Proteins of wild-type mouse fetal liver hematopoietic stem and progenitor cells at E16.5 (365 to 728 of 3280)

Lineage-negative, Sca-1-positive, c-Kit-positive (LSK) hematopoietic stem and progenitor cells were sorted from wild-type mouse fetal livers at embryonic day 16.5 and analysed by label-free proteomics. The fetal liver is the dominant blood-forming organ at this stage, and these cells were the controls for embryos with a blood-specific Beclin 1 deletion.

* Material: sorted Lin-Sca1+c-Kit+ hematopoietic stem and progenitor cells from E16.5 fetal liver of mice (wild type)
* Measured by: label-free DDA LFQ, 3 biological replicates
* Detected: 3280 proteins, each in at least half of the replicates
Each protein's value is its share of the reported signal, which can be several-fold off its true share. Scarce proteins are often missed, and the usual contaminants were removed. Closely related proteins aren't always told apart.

gene	protein	share (ppm)	seen in
Rps13	Small ribosomal subunit protein uS15	130	3/3
Arpc4	Actin-related protein 2/3 complex subunit 4	130	3/3
Supt16h	FACT complex subunit SPT16	130	3/3
Anxa5	Annexin A5	130	3/3
Tecr	Very-long-chain enoyl-CoA reductase	130	3/3
Ssb	Lupus La protein homolog	130	3/3
Septin2	Septin-2	130	3/3
Paics	Bifunctional phosphoribosylaminoimidazole carboxylase/phosphoribosylaminoimidazole succinocarboxamide synthetase	130	3/3
Gpr107	Protein GPR107	130	2/3
Zyg11b	Protein zyg-11 homolog B	130	2/3
Aprt	Adenine phosphoribosyltransferase	120	3/3
Ipo5	Importin-5	120	3/3
Eif2s2	Eukaryotic translation initiation factor 2 subunit 2	120	3/3
Suclg2	Succinate--CoA ligase [GDP-forming] subunit beta, mitochondrial	120	3/3
Hsd17b12	Very-long-chain 3-oxoacyl-CoA reductase	120	3/3
Luc7l3	Luc7-like protein 3	120	3/3
Parp1	Poly [ADP-ribose] polymerase 1	120	3/3
Atp5f1d	ATP synthase F(1) complex subunit delta, mitochondrial	120	3/3
Tpr	Nucleoprotein TPR	120	3/3
Eif2s1	Eukaryotic translation initiation factor 2 subunit 1	120	3/3
Capg	Macrophage-capping protein	120	3/3
Rps15a	Small ribosomal subunit protein uS8	120	3/3
Srsf3	Serine/arginine-rich splicing factor 3	120	3/3
Pck2	Phosphoenolpyruvate carboxykinase [GTP], mitochondrial	120	3/3
Cdc37	Hsp90 co-chaperone Cdc37	120	3/3
Lama2	Laminin subunit alpha-2	120	3/3
Taldo1	Transaldolase	120	3/3
Fasn	Fatty acid synthase	120	3/3
Cox5b	Cytochrome c oxidase subunit 5B, mitochondrial	120	3/3
Ndufa4	Cytochrome c oxidase subunit NDUFA4	120	3/3
Alyref	THO complex subunit 4	120	3/3
Ddx39a	ATP-dependent RNA helicase DDX39A	110	3/3
Sumo2/Sumo3	Small ubiquitin-related modifier 2	110	3/3
Rps20	Small ribosomal subunit protein uS10	110	3/3
Uqcr10	Cytochrome b-c1 complex subunit 9	110	3/3
Igf2bp3	Insulin-like growth factor 2 mRNA-binding protein 3	110	3/3
Psma5	Proteasome subunit alpha type-5	110	3/3
Srsf2	Serine/arginine-rich splicing factor 2	110	3/3
Ddx17	Probable ATP-dependent RNA helicase DDX17	110	3/3
Snd1	Staphylococcal nuclease domain-containing protein 1	110	3/3
Nucb1	Nucleobindin-1	110	3/3
Rab7a	Ras-related protein Rab-7a	110	3/3
Rpl24	Large ribosomal subunit protein eL24	110	3/3
Pnp	Purine nucleoside phosphorylase	110	3/3
Map2k2	Dual specificity mitogen-activated protein kinase kinase 2	110	3/3
Hmbs	Porphobilinogen deaminase	110	3/3
Psmc6	26S proteasome regulatory subunit 10B	110	3/3
Arf1/Arf3	ADP-ribosylation factor 1	110	3/3
Atp6v1a	V-type proton ATPase catalytic subunit A	110	3/3
Eif3c	Eukaryotic translation initiation factor 3 subunit C	110	3/3
Hnrnpul2	Heterogeneous nuclear ribonucleoprotein U-like protein 2	110	3/3
Crlf3	Cytokine receptor-like factor 3	110	3/3
Snu13	NHP2-like protein 1	110	3/3
Tbca	Tubulin-specific chaperone A	100	3/3
C1qbp	Complement component 1 Q subcomponent-binding protein, mitochondrial	100	3/3
Eif4h	Eukaryotic translation initiation factor 4H	100	3/3
Tomm20	Mitochondrial import receptor subunit TOM20 homolog	100	3/3
Caprin1	Caprin-1	100	3/3
Cycs	Cytochrome c, somatic	100	3/3
Cbx5	Chromobox protein homolog 5	100	3/3
Dkc1	H/ACA ribonucleoprotein complex subunit DKC1	100	3/3
Fus	RNA-binding protein FUS	100	3/3
Uqcrh	Cytochrome b-c1 complex subunit 6, mitochondrial	100	3/3
Cdk5rap3	CDK5 regulatory subunit-associated protein 3	99	3/3
Smc4	Structural maintenance of chromosomes protein 4	99	3/3
Zp2	Zona pellucida sperm-binding protein 2	99	3/3
Rbbp7	Histone-binding protein RBBP7	99	3/3
Blmh	Bleomycin hydrolase	97	3/3
Sptbn1	Spectrin beta chain, non-erythrocytic 1	97	3/3
Ranbp1	Ran-specific GTPase-activating protein	97	3/3
Lman1	Protein ERGIC-53	96	3/3
Naca	Nascent polypeptide-associated complex subunit alpha, muscle-specific form	95	3/3
Srsf7	Serine/arginine-rich splicing factor 7	94	3/3
Rpl35	Large ribosomal subunit protein uL29	94	3/3
Tgm2	Protein-glutamine gamma-glutamyltransferase 2	94	3/3
Rbp1	Retinol-binding protein 1	94	3/3
Ube2i	SUMO-conjugating enzyme UBC9	93	3/3
Pdhb	Pyruvate dehydrogenase E1 component subunit beta, mitochondrial	93	3/3
Akr1b1	Aldo-keto reductase family 1 member B1	92	3/3
Rars1	Arginine--tRNA ligase, cytoplasmic	92	3/3
Rpl13a	Large ribosomal subunit protein uL13	91	3/3
Fkbp4	Peptidyl-prolyl cis-trans isomerase FKBP4	91	3/3
Smc3	Structural maintenance of chromosomes protein 3	90	3/3
Gulo	L-gulonolactone oxidase	90	3/3
Naxe	NAD(P)H-hydrate epimerase	89	3/3
Rps27	Small ribosomal subunit protein eS27	89	3/3
Dnaja1	DnaJ homolog subfamily A member 1	89	3/3
Vdac3	Non-selective voltage-gated ion channel VDAC3	89	3/3
Ptpn6	Tyrosine-protein phosphatase non-receptor type 6	88	3/3
Psmb2	Proteasome subunit beta type-2	88	3/3
Hbb-bh1	Hemoglobin subunit beta-H1	88	3/3
Tfrc	Transferrin receptor protein 1	88	3/3
Gatd3	Glutamine amidotransferase-like class 1 domain-containing protein 3, mitochondrial	87	3/3
Rpl38	Large ribosomal subunit protein eL38	87	3/3
Atp5mg	ATP synthase F(0) complex subunit g, mitochondrial	87	3/3
Psmd2	26S proteasome non-ATPase regulatory subunit 2	86	3/3
Prpf4	U4/U6 small nuclear ribonucleoprotein Prp4	86	3/3
Igf2bp1	Insulin-like growth factor 2 mRNA-binding protein 1	86	3/3
Prpf8	Pre-mRNA-processing-splicing factor 8	85	3/3
Prtn3	Myeloblastin	85	3/3
Tf	Serotransferrin	84	3/3
Dars1	Aspartate--tRNA ligase, cytoplasmic	84	3/3
Abca1	Phospholipid-transporting ATPase ABCA1	83	3/3
Idh3a	Isocitrate dehydrogenase [NAD] subunit alpha, mitochondrial	83	3/3
Psmd12	26S proteasome non-ATPase regulatory subunit 12	83	3/3
Psmc1	26S proteasome regulatory subunit 4	82	3/3
Ube2l3	Ubiquitin-conjugating enzyme E2 L3	81	3/3
Rpl10/Rpl10l	Large ribosomal subunit protein uL16	81	3/3
Ppp2r2a	Serine/threonine-protein phosphatase 2A 55 kDa regulatory subunit B alpha isoform	81	3/3
Ostf1	Osteoclast-stimulating factor 1	81	3/3
Ssr4	Translocon-associated protein subunit delta	81	3/3
Psma1	Proteasome subunit alpha type-1	81	3/3
Psip1	PC4 and SFRS1-interacting protein	80	3/3
Sod2	Superoxide dismutase [Mn], mitochondrial	80	3/3
Snrpd1	Small nuclear ribonucleoprotein Sm D1	80	3/3
Mtco2	Cytochrome c oxidase subunit 2	79	3/3
Cpox	Oxygen-dependent coproporphyrinogen-III oxidase, mitochondrial	79	3/3
Aldh18a1	Delta-1-pyrroline-5-carboxylate synthase	79	3/3
H2az2/H2az1	Histone H2A.V	79	3/3
Rpl26	Large ribosomal subunit protein uL24	78	3/3
Chd4	Chromodomain-helicase-DNA-binding protein 4	78	3/3
G3bp1	Ras GTPase-activating protein-binding protein 1	78	3/3
Niban1	Protein Niban 1	77	3/3
Ppp1ca	Serine/threonine-protein phosphatase PP1-alpha catalytic subunit	77	3/3
Rps15	Small ribosomal subunit protein uS19	76	3/3
Gcat	2-amino-3-ketobutyrate coenzyme A ligase, mitochondrial	76	3/3
Atp6v1g1	V-type proton ATPase subunit G 1	76	3/3
Cox6c	Cytochrome c oxidase subunit 6C	76	3/3
Srsf1	Serine/arginine-rich splicing factor 1	76	3/3
Cad	Multifunctional protein CAD	76	3/3
Eif1	Eukaryotic translation initiation factor 1	75	3/3
Psma4	Proteasome subunit alpha type-4	74	3/3
Hmox1	Heme oxygenase 1	74	3/3
Hmgcr	3-hydroxy-3-methylglutaryl-coenzyme A reductase	74	2/3
Banf1	Barrier-to-autointegration factor	74	3/3
Srp68	Signal recognition particle subunit SRP68	73	3/3
Fam162a	Protein FAM162A	72	3/3
Xpo1	Exportin-1	72	3/3
Prkcsh	Glucosidase 2 subunit beta	71	3/3
Stmn1	Stathmin	70	3/3
Hydin	Hydrocephalus-inducing protein	70	3/3
H1-0	Histone H1.0	70	3/3
Rab14	Ras-related protein Rab-14	69	3/3
Rps26	Small ribosomal subunit protein eS26	69	3/3
Rpl28	Large ribosomal subunit protein eL28	69	3/3
Apex1	DNA repair nuclease/redox regulator APEX1	69	3/3
Acsl1	Long-chain-fatty-acid--CoA ligase 1	68	3/3
U2af2	Splicing factor U2AF 65 kDa subunit	68	3/3
Hadhb	Trifunctional enzyme subunit beta, mitochondrial	67	3/3
Hdac1	Histone deacetylase 1	67	3/3
Mest	Mesoderm-specific transcript protein	67	3/3
Pdha1	Pyruvate dehydrogenase E1 component subunit alpha, somatic form, mitochondrial	67	3/3
Ndufv1	NADH dehydrogenase [ubiquinone] flavoprotein 1, mitochondrial	66	3/3
Mmp9	Matrix metalloproteinase-9	66	3/3
Kars1	Lysine--tRNA ligase	66	3/3
Sf3a1	Splicing factor 3A subunit 1	65	3/3
Fbll1	RNA 2'-O-methyltransferase FBLL1	65	3/3
Snx2	Sorting nexin-2	65	3/3
Actn1	Alpha-actinin-1	64	3/3
Gm2a	Ganglioside GM2 activator	64	3/3
Atp6v1b2	V-type proton ATPase subunit B, brain isoform	64	3/3
Api5	Apoptosis inhibitor 5	64	3/3
Srsf6	Serine/arginine-rich splicing factor 6	63	3/3
Rps21	Small ribosomal subunit protein eS21	63	3/3
Dld	Dihydrolipoyl dehydrogenase, mitochondrial	63	3/3
Capza2	F-actin-capping protein subunit alpha-2	63	3/3
Xpo6	Exportin-6	63	3/3
Ppp1r7	Protein phosphatase 1 regulatory subunit 7	63	3/3
Nap1l4	Nucleosome assembly protein 1-like 4	62	3/3
Esd	S-formylglutathione hydrolase	62	3/3
Dpyd	Dihydropyrimidine dehydrogenase [NADP(+)]	62	3/3
Kif27	Kinesin-like protein KIF27	62	2/3
Dbi	Acyl-CoA-binding protein	62	3/3
Hmga1	High mobility group protein HMG-I/HMG-Y	62	3/3
Ogdh	2-oxoglutarate dehydrogenase complex component E1	62	3/3
Dpp3	Dipeptidyl peptidase 3	62	3/3
Dnaja2	DnaJ homolog subfamily A member 2	62	3/3
Ndufa8	NADH dehydrogenase [ubiquinone] 1 alpha subcomplex subunit 8	62	3/3
Comt	Catechol O-methyltransferase	61	3/3
Gart	Trifunctional purine biosynthetic protein adenosine-3	61	3/3
Pkn2	Serine/threonine-protein kinase N2	61	3/3
Mtap	S-methyl-5'-thioadenosine phosphorylase	60	3/3
Hp1bp3	Heterochromatin protein 1-binding protein 3	60	3/3
Dnpep	Aspartyl aminopeptidase	60	3/3
Tmed2	Transmembrane emp24 domain-containing protein 2	60	3/3
Eif2s3x	Eukaryotic translation initiation factor 2 subunit 3, X-linked	60	3/3
Ssrp1	FACT complex subunit SSRP1	60	3/3
Zdbf2	DBF4-type zinc finger-containing protein 2 homolog	59	3/3
Ybx1	Y-box-binding protein 1	59	3/3
St13	Hsc70-interacting protein	59	3/3
Ndufb5	NADH dehydrogenase [ubiquinone] 1 beta subcomplex subunit 5, mitochondrial	59	3/3
Ganab	Neutral alpha-glucosidase AB	59	3/3
Atp6v1f	V-type proton ATPase subunit F	59	3/3
Parp14	Protein mono-ADP-ribosyltransferase PARP14	59	2/3
Uba2	SUMO-activating enzyme subunit 2	59	3/3
Fubp1	Far upstream element-binding protein 1	59	3/3
Psma6	Proteasome subunit alpha type-6	58	3/3
Spg7	Mitochondrial inner membrane m-AAA protease component paraplegin	58	3/3
Dhx15	ATP-dependent RNA helicase DHX15	58	3/3
Prdx3	Thioredoxin-dependent peroxide reductase, mitochondrial	58	3/3
Afg2a	ATPase family gene 2 protein homolog A	58	3/3
Tgtp2	T-cell-specific guanine nucleotide triphosphate-binding protein 2	57	3/3
Uggt1	UDP-glucose:glycoprotein glucosyltransferase 1	57	3/3
Rpl29	Large ribosomal subunit protein eL29	57	3/3
Msh2	DNA mismatch repair protein Msh2	57	3/3
Ppid	Peptidyl-prolyl cis-trans isomerase D	57	3/3
Rsl1d1	Ribosomal L1 domain-containing protein 1	57	3/3
Wars1	Tryptophan--tRNA ligase, cytoplasmic	56	3/3
Itga6	Integrin alpha-6	56	3/3
Srrm2	Serine/arginine repetitive matrix protein 2	56	3/3
Acox2	Peroxisomal acyl-coenzyme A oxidase 2	56	3/3
Sf3b3	Splicing factor 3B subunit 3	56	3/3
Gtf2i	General transcription factor II-I	55	3/3
Csnk2a1	Casein kinase II subunit alpha	55	3/3
Acadm	Medium-chain specific acyl-CoA dehydrogenase, mitochondrial	55	3/3
Snrpa1	U2 small nuclear ribonucleoprotein A'	55	3/3
Apeh	Acylamino-acid-releasing enzyme	55	3/3
Rac1	Ras-related C3 botulinum toxin substrate 1	55	3/3
Ola1	Obg-like ATPase 1	55	3/3
Decr1	2,4-dienoyl-CoA reductase [(3E)-enoyl-CoA-producing], mitochondrial	55	3/3
Psme3	Proteasome activator complex subunit 3	55	3/3
Ivd	Isovaleryl-CoA dehydrogenase, mitochondrial	55	3/3
Sdhb	Succinate dehydrogenase [ubiquinone] iron-sulfur subunit, mitochondrial	55	3/3
Mms19	MMS19 nucleotide excision repair protein homolog	54	2/3
Psmc2	26S proteasome regulatory subunit 7	54	3/3
Fau	Ubiquitin-like FUBI-ribosomal protein eS30 fusion protein	54	3/3
Impdh2	Inosine-5'-monophosphate dehydrogenase 2	54	3/3
Galk1	Galactokinase	54	3/3
Sec23b	Protein transport protein Sec23B	54	3/3
Psmd3	26S proteasome non-ATPase regulatory subunit 3	54	3/3
Cox6b1	Cytochrome c oxidase subunit 6B1	53	3/3
Shroom2	Protein Shroom2	53	3/3
Rrbp1	Ribosome-binding protein 1	53	3/3
Pds5a	Sister chromatid cohesion protein PDS5 homolog A	52	3/3
Ighg1	Ig gamma-1 chain C region secreted form	52	3/3
Cat	Catalase	52	3/3
Nsfl1c	NSFL1 cofactor p47	52	3/3
Dstn	Destrin	52	3/3
Ndufa9	NADH dehydrogenase [ubiquinone] 1 alpha subcomplex subunit 9, mitochondrial	52	3/3
Ubtf	Nucleolar transcription factor 1	51	3/3
Rrm1	Ribonucleoside-diphosphate reductase large subunit	51	3/3
Trappc13	Trafficking protein particle complex subunit 13	51	2/3
Lman2	Vesicular integral-membrane protein VIP36	51	3/3
Mtpn	Myotrophin	51	3/3
Psma2	Proteasome subunit alpha type-2	51	3/3
Usp5	Ubiquitin carboxyl-terminal hydrolase 5	51	3/3
Cyb5r3	NADH-cytochrome b5 reductase 3	50	3/3
Cacybp	Calcyclin-binding protein	50	3/3
Slc25a13	Electrogenic aspartate/glutamate antiporter SLC25A13, mitochondrial	50	3/3
Lgmn	Legumain	50	3/3
Akap8	A-kinase anchor protein 8	49	3/3
Acads	Short-chain specific acyl-CoA dehydrogenase, mitochondrial	49	3/3
Ahsa1	Activator of 90 kDa heat shock protein ATPase homolog 1	49	3/3
Rps29	Small ribosomal subunit protein uS14	48	3/3
Gga1	ADP-ribosylation factor-binding protein GGA1	48	3/3
Snrpc	U1 small nuclear ribonucleoprotein C	48	3/3
Eftud2	116 kDa U5 small nuclear ribonucleoprotein component	48	3/3
Rab2a	Ras-related protein Rab-2A	48	3/3
Btf3	Transcription factor BTF3	48	3/3
Gstm7	Glutathione S-transferase Mu 7	48	3/3
Isoc2a	Isochorismatase domain-containing protein 2A	48	2/3
Lgals9	Galectin-9	48	3/3
Ndufs3	NADH dehydrogenase [ubiquinone] iron-sulfur protein 3, mitochondrial	48	3/3
Ndufv2	NADH dehydrogenase [ubiquinone] flavoprotein 2, mitochondrial	47	3/3
Snx5	Sorting nexin-5	47	3/3
Polr2i	DNA-directed RNA polymerase II subunit RPB9	47	2/3
Qars1	Glutamine--tRNA ligase	47	3/3
Cisd2	CDGSH iron-sulfur domain-containing protein 2	46	3/3
Kdm2b	Lysine-specific demethylase 2B	46	3/3
Nherf1	Na(+)/H(+) exchange regulatory cofactor NHE-RF1	46	3/3
Rdx	Radixin	46	3/3
Cyc1	Cytochrome c1, heme protein, mitochondrial	46	3/3
Actr2	Actin-related protein 2	46	3/3
Psmd7	26S proteasome non-ATPase regulatory subunit 7	46	3/3
Serpinb2	Plasminogen activator inhibitor 2, macrophage	46	2/3
Ctnna1	Catenin alpha-1	46	3/3
Top1	DNA topoisomerase 1	46	3/3
Zfyve1	Zinc finger FYVE domain-containing protein 1	46	3/3
Eif3d	Eukaryotic translation initiation factor 3 subunit D	46	3/3
Ppa1	Inorganic pyrophosphatase	45	3/3
Safb	Scaffold attachment factor B1	45	3/3
Rnh1	Ribonuclease inhibitor	45	3/3
Txnl1	Thioredoxin-like protein 1	45	3/3
Eif5	Eukaryotic translation initiation factor 5	45	3/3
Psmc4	26S proteasome regulatory subunit 6B	45	3/3
Itpa	Inosine triphosphate pyrophosphatase	45	3/3
RTRAF	RNA transcription, translation and transport factor protein	45	3/3
Fscn1	Fascin	45	3/3
Pycard	Apoptosis-associated speck-like protein containing a CARD	45	3/3
Atad3a	ATPase family AAA domain-containing protein 3A	45	3/3
Lig1	DNA ligase 1	45	3/3
Selenof	Selenoprotein F	45	3/3
Capza1	F-actin-capping protein subunit alpha-1	44	3/3
Cnbp	CCHC-type zinc finger nucleic acid binding protein	44	3/3
Nup155	Nuclear pore complex protein Nup155	44	3/3
Plec	Plectin	44	3/3
Ilf2	Interleukin enhancer-binding factor 2	44	3/3
Tpm4	Tropomyosin alpha-4 chain	43	3/3
Coq9	Ubiquinone biosynthesis protein COQ9, mitochondrial	43	3/3
Rtcb	RNA-splicing ligase RtcB homolog	43	3/3
Ddx1	ATP-dependent RNA helicase DDX1	43	3/3
Dpysl2	Dihydropyrimidinase-related protein 2	43	3/3
Prmt1	Protein arginine N-methyltransferase 1	42	3/3
Pign	GPI ethanolamine phosphate transferase 1	42	3/3
Erlin2	Erlin-2	42	3/3
Rab11b/Rab11a	Ras-related protein Rab-11B	42	3/3
Pdcd6ip	Programmed cell death 6-interacting protein	42	3/3
Anxa1	Annexin A1	42	3/3
Rpl36	Large ribosomal subunit protein eL36	42	3/3
Cyb5r4	Cytochrome b5 reductase 4	42	3/3
Arpc1b	Actin-related protein 2/3 complex subunit 1B	42	3/3
Pld3	5'-3' exonuclease PLD3	42	3/3
Fkbp1a	Peptidyl-prolyl cis-trans isomerase FKBP1A	41	3/3
Anxa3	Annexin A3	41	2/3
Smarca5	SWI/SNF-related matrix-associated actin-dependent regulator of chromatin subfamily A member 5	41	3/3
Dcps	m7GpppX diphosphatase	41	3/3
Sec22b	Vesicle-trafficking protein SEC22b	41	3/3
Nolc1	Nucleolar and coiled-body phosphoprotein 1	41	3/3
Hint1	Adenosine 5'-monophosphoramidase HINT1	41	3/3
Mmp14	Matrix metalloproteinase-14	41	3/3
Coro1c	Coronin-1C	41	3/3
Slc3a2	Amino acid transporter heavy chain SLC3A2	41	3/3
Ptgs1	Prostaglandin G/H synthase 1	41	3/3
Tor1aip1	Torsin-1A-interacting protein 1	41	3/3
Tomm22	Mitochondrial import receptor subunit TOM22 homolog	41	3/3
Cnpy2	Protein canopy homolog 2	41	3/3
Vamp3	Vesicle-associated membrane protein 3	41	3/3
Hmga2	High mobility group protein HMGI-C	41	3/3
Pdcd5	Programmed cell death protein 5	41	3/3
Iqsec1	IQ motif and SEC7 domain-containing protein 1	40	3/3
Pzp	Pregnancy zone protein	40	2/3
Timm50	Mitochondrial import inner membrane translocase subunit TIM50	40	3/3
Vill	Villin-like protein	40	3/3
Fdps	Farnesyl pyrophosphate synthase	40	3/3
Srrt	Serrate RNA effector molecule homolog	40	3/3
Sars1	Serine--tRNA ligase, cytoplasmic	40	3/3
Grpel1	GrpE protein homolog 1, mitochondrial	40	3/3
Cavin2	Caveolae-associated protein 2	40	3/3
Myh14	Myosin-14	40	3/3
Akr1b8	Aldose reductase-related protein 2	40	3/3
Ugt1a6	UDP-glucuronosyltransferase 1A6	40	3/3
Eif3g	Eukaryotic translation initiation factor 3 subunit G	40	3/3
Pgls	6-phosphogluconolactonase	40	3/3
Mogs	Mannosyl-oligosaccharide glucosidase	40	3/3
Ltf	Lactotransferrin	40	3/3
Stoml2	Stomatin-like protein 2, mitochondrial	39	3/3
Snrpe	Small nuclear ribonucleoprotein E	39	3/3
Syne2	Nesprin-2	39	3/3
Blvrb	Flavin reductase (NADPH)	39	3/3
Stk26	Serine/threonine-protein kinase 26	39	3/3
Tpt1	Translationally-controlled tumor protein	39	3/3
Sf3b6	Splicing factor 3B subunit 6	39	3/3
Glyr1	Cytokine-like nuclear factor N-PAC	38	3/3
Prps2	Ribose-phosphate pyrophosphokinase 2	38	3/3
Rps24	Small ribosomal subunit protein eS24	38	3/3
Xpnpep1	Xaa-Pro aminopeptidase 1	38	3/3
Vcpip1	Deubiquitinating protein VCPIP1	38	2/3
Ndufa6	NADH dehydrogenase [ubiquinone] 1 alpha subcomplex subunit 6	38	3/3
Psmb3	Proteasome subunit beta type-3	38	3/3
Selenbp1	Methanethiol oxidase	38	3/3
Mat2a	S-adenosylmethionine synthase isoform type-2	37	3/3
Bcap31	B-cell receptor-associated protein 31	37	3/3
Oat	Ornithine aminotransferase, mitochondrial	37	3/3
Rpl34	Large ribosomal subunit protein eL34	37	3/3